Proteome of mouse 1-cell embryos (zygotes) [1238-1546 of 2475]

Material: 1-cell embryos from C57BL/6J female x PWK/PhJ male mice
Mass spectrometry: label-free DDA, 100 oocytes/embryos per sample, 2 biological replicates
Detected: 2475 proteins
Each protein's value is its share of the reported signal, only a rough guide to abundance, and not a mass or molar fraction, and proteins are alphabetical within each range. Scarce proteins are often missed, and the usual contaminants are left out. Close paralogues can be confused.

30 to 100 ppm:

| Symbol | Accession |
| --- | --- |
| Acaa2 | Q8BWT1 |
| Acot9 | Q9R0X4 |
| Acsl4 | Q9QUJ7 |
| Ankfy1 | Q810B6 |
| Atp5mf | P56135 |
| Becn1 | O88597 |
| Clint1 | Q99KN9 |
| Dnpep | Q9Z2W0 |
| Eefsec | Q9JHW4 |
| Eif2a | Q8BJW6 |
| Eif4a2 | P10630 |
| Eif5b | Q05D44 |
| Ero1b | Q8R2E9 |
| Golga2 | Q921M4 |
| Laptm4b | Q91XQ6 |
| Mcm4 | P49717 |
| Micos13 | Q8R404 |
| Naprt | Q8CC86 |
| Ndufa10 | Q99LC3 |
| Ndufa9 | Q9DC69 |
| Ndufb11 | O09111 |
| Ovgp1 | Q62010 |
| Pgm2 | Q7TSV4 |
| Ppm1h | Q3UYC0 |
| Preb | Q9WUQ2 |
| Ptpa | P58389 |
| Rala/Ralb | P63321 |
| Rnh1 | Q91VI7 |
| Rps24 | P62849 |
| Rps5 | P97461 |
| Sel1l | Q9Z2G6 |
| Shcbp1 | Q9Z179 |
| Slc30a3 | P97441 |
| Tmed2 | Q9R0Q3 |
| Txn | P10639 |
| Ube2o | Q6ZPJ3 |
| Vps29 | Q9QZ88 |
| Zp2 | P20239 |

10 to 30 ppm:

| Symbol | Protein id |
| --- | --- |
| Abce1 | P61222 |
| Abhd10 | Q6PE15 |
| Acad10 | Q8K370 |
| Acat2 | Q8CAY6 |
| Actbl2 | Q8BFZ3 |
| Actr1b | Q8R5C5 |
| Acyp1 | P56376 |
| Afap1l2 | Q5DTU0 |
| Alad | P10518 |
| Amacr | O09174 |
| Ankrd17 | Q99NH0 |
| Ap2a1 | P17426 |
| Ap3b1 | Q9Z1T1 |
| Ap3d1 | O54774 |
| Aprt | P08030 |
| Arfgef1 | G3X9K3 |
| Arl1 | P61211 |
| Arpc3 | Q9JM76 |
| Asz1 | Q8VD46 |
| Atg3 | Q9CPX6 |
| Atp2b1/Atp2b4 | G5E829 |
| Atp5mg | Q9CPQ8 |
| Atp5mk | Q78IK2 |
| Atp5pb | Q9CQQ7 |
| Aven | Q9D9K3 |
| Bmp15 | Q9Z0L4 |
| Bola1 | Q9D8S9 |
| Brap | Q99MP8 |
| Brk1 | Q91VR8 |
| Brox | Q8K2Q7 |
| Bscl2 | Q9Z2E9 |
| Btf3 | Q64152 |
| Cab39 | Q06138 |
| Cab39l | Q9DB16 |
| Calb1 | P12658 |
| Calcoco1 | Q8CGU1 |
| Camsap3 | Q80VC9 |
| Capn1 | O35350 |
| Cc2d1b | Q8BRN9 |
| Cfap97 | Q6ZPR1 |
| Cip2a | Q8BWY9 |
| Cirbp | P60824 |
| Cisd2 | Q9CQB5 |
| Clcc1 | Q99LI2 |
| Clpp | O88696 |
| Cnot3 | Q8K0V4 |
| Cops7b | Q8BV13 |
| Coro1b | Q9WUM3 |
| Coro7 | Q9D2V7 |
| Cox6a1 | P43024 |
| Crnkl1 | P63154 |
| Cryz | P47199 |
| Csad | Q9DBE0 |
| Csnk2a2 | O54833 |
| Cstf2/Cstf2t | Q8BIQ5 |
| Cul3 | Q9JLV5 |
| Cul4a | Q3TCH7 |
| Dbndd1 | Q9CZ00 |
| Dcaf11 | Q91VU6 |
| Depdc7 | Q91WS7 |
| Dhfr | P00375 |
| Diablo | Q9JIQ3 |
| Dlgap5 | Q8K4R9 |
| Dnajb1 | Q9QYJ3 |
| Dnajc11 | Q5U458 |
| Dpp3 | Q99KK7 |
| Echdc1 | Q9D9V3 |
| Efl1 | Q8C0D5 |
| Eif2b1 | Q99LC8 |
| Eif2b2 | Q99LD9 |
| Eif4a3 | Q91VC3 |
| Elavl2/Elavl4 | Q60899 |
| Erp44 | Q9D1Q6 |
| Exoc1 | Q8R3S6 |
| Fam114a2 | Q8VE88 |
| Fam162a | Q9D6U8 |
| Fam98a | Q3TJZ6 |
| Fbxo38 | Q8BMI0 |
| Fbxo9 | Q8BK06 |
| Flad1 | Q8R123 |
| Gale | Q8R059 |
| Gcc2 | Q8CHG3 |
| Gfer | P56213 |
| Golph3 | Q9CRA5 |
| Gpx4 | O70325 |
| Gspt2 | Q149F3 |
| Gsta1/Gsta2 | P13745 |
| Gtf2b | P62915 |
| H2ac20/Hist2h2aa1 | Q64523 |
| H3c1 | P68433 |
| Hdac6 | Q9Z2V5 |
| Hdhd2 | Q3UGR5 |
| Hmces | Q8R1M0 |
| Hnrnpdl | Q9Z130 |
| Hnrnpl | Q8R081 |
| Hnrnpu | Q8VEK3 |
| Hsd17b7 | O88736 |
| Htra2 | Q9JIY5 |
| Hypk | Q9CR41 |
| Ifit1 | Q64282 |
| Igf2r | Q07113 |
| Ints8 | Q80V86 |
| Ipcef1 | Q5DU31 |
| Ipo7 | Q9EPL8 |
| Iscu | Q9D7P6 |
| Ist1 | Q9CX00 |
| Kif14 | L0N7N1 |
| Knstrn | Q9D9Z1 |
| Kpna3 | O35344 |
| Kpna7 | C0LLJ0 |
| Kyat3 | Q71RI9 |
| Lactb | Q9EP89 |
| Ldha | P06151 |
| Lmna | P48678 |
| Lpcat1 | Q3TFD2 |
| Lrpprc | Q6PB66 |
| Lrrfip2 | Q91WK0 |
| Lsm7 | Q9CQQ8 |
| Lztfl1 | Q9JHQ5 |
| Magi1 | Q6RHR9 |
| Man2c1 | Q91W89 |
| Mapk3 | Q63844 |
| Mapk8 | Q91Y86 |
| Mat1a | Q91X83 |
| Mcm5 | P49718 |
| Mcm7 | Q61881 |
| Mfn1 | Q811U4 |
| Mia2 | Q91ZV0 |
| Mpi | Q924M7 |
| Mrrf | Q9D6S7 |
| Msh6 | P54276 |
| Mtfr1l | Q9CWE0 |
| Mtor | Q9JLN9 |
| Mtx2 | O88441 |
| Naa16 | Q9DBB4 |
| Naa40 | Q8VE10 |
| Nae1 | Q8VBW6 |
| Napg | Q9CWZ7 |
| Natd1 | Q9DBW3 |
| Nck1 | Q99M51 |
| Ncstn | P57716 |
| Ndc80 | Q9D0F1 |
| Ndufaf7 | Q9CWG8 |
| Ndufs4 | Q9CXZ1 |
| Ndufs6 | P52503 |
| Ndufs8 | Q8K3J1 |
| Ninj2 | Q9JL89 |
| Nlrp4e | Q66X19 |
| Nme1 | P15532 |
| Nme2 | Q01768 |
| Nudt2 | P56380 |
| Numa1 | E9Q7G0 |
| Nup37 | Q9CWU9 |
| Nup98 | Q6PFD9 |
| Odf2 | A3KGV1 |
| Ola1 | Q9CZ30 |
| Oxsr1 | Q6P9R2 |
| Pafah1b2 | Q61206 |
| Pak2 | Q8CIN4 |
| Pbdc1 | Q9D0B6 |
| Pcyox1 | Q9CQF9 |
| Pdia5 | Q921X9 |
| Pex5 | O09012 |
| Pfas | Q5SUR0 |
| Pigs | Q6PD26 |
| Pmm2 | Q9Z2M7 |
| Pole3 | Q9JKP7 |
| Pole4 | Q9CQ36 |
| Ppfibp2 | O35711 |
| Ppp2r5c | Q60996 |
| Ppp4c | P97470 |
| Ppp6r3 | Q922D4 |
| Prc1 | Q99K43 |
| Prkaa1 | Q5EG47 |
| Prkar2a | P12367 |
| Prkcd | P28867 |
| Prkd1 | Q62101 |
| Prrc2c | Q3TLH4 |
| Psmd10 | Q9Z2X2 |
| Pter | Q60866 |
| Ptgis | O35074 |
| Ptgr1 | Q91YR9 |
| Ptpn18 | Q61152 |
| Rab3a | P63011 |
| Rab4b | Q91ZR1 |
| Rab5b | P61021 |
| Rabggta | Q9JHK4 |
| Rae1 | Q8C570 |
| Ranbp9 | P69566 |
| Rangap1 | P46061 |
| Rbbp4 | Q60972 |
| Rbmxl1/Rbmx | Q91VM5 |
| Rdh10 | Q8VCH7 |
| Rictor | Q6QI06 |
| Rnf121 | Q8R1Z9 |
| Rnf34 | Q99KR6 |
| Rnmt | Q9D0L8 |
| Rpa2 | Q62193 |
| Rpl13 | P47963 |
| Rpl13a | P19253 |
| Rpl15 | Q9CZM2 |
| Rps6ka1/Rps6ka2 | P18653 |
| Rraga/Rragb | Q80X95 |
| Rrm1 | P07742 |
| Rsl1d1 | Q8BVY0 |
| RtcA | Q9D7H3 |
| Rtn4 | Q99P72 |
| Rubcn | Q80U62 |
| Sall4 | Q8BX22 |
| Samm50 | Q8BGH2 |
| Sar1a | P36536 |
| Scyl2 | Q8CFE4 |
| Sec16a | E9QAT4 |
| Sec61g | P60060 |
| Sephs2 | P97364 |
| Septin11 | Q8C1B7 |
| Septin2 | P42208 |
| Sfpq | Q8VIJ6 |
| Sgta | Q8BJU0 |
| Sil1 | Q9EPK6 |
| Slc12a7 | Q9WVL3 |
| Slc25a1 | Q8JZU2 |
| Snap29 | Q9ERB0 |
| Snd1 | Q78PY7 |
| Snrpd2 | P62317 |
| Sptbn1 | Q62261 |
| Srpk1 | O70551 |
| Ssr1 | Q9CY50 |
| Stk24 | Q99KH8 |
| Stom | P54116 |
| Stt3b | Q3TDQ1 |
| Syap1 | Q9D5V6 |
| Tbcc | Q8VCN9 |
| Tdrkh | Q80VL1 |
| Timm50 | Q9D880 |
| Tmem135 | Q9CYV5 |
| Tmem165 | P52875 |
| Tmem168 | Q91VX9 |
| Tollip | Q9QZ06 |
| Tra2b | P62996 |
| Tsfm | Q9CZR8 |
| Tsnax | Q9QZE7 |
| Ttc1 | Q91Z38 |
| Ttc38 | A3KMP2 |
| Ttk | P35761 |
| Twf1 | Q91YR1 |
| Txndc12 | Q9CQU0 |
| Tyms | P07607 |
| Uba3 | Q8C878 |
| Ube2z | Q3UE37 |
| Ubqln2 | Q9QZM0 |
| Ubxn1 | Q922Y1 |
| Uchl5 | Q9WUP7 |
| Ufm1 | P61961 |
| Uqcrfs1 | Q9CR68 |
| Uqcrh | P99028 |
| Usp4 | P35123 |
| Usp47 | Q8BY87 |
| Vars1 | Q9Z1Q9 |
| Vcpip1 | Q8CDG3 |
| Vps13a | Q5H8C4 |
| Washc2 | Q6PGL7 |
| Wdr12 | Q9JJA4 |
| Wdr48 | Q8BH57 |
| Wipi2 | Q80W47 |
| Wtap | Q9ER69 |
| Wwc2 | Q6NXJ0 |
| Xrcc5 | P27641 |
| Xrcc6 | P23475 |
| Zp1 | Q62005 |
| Zwilch | Q8R060 |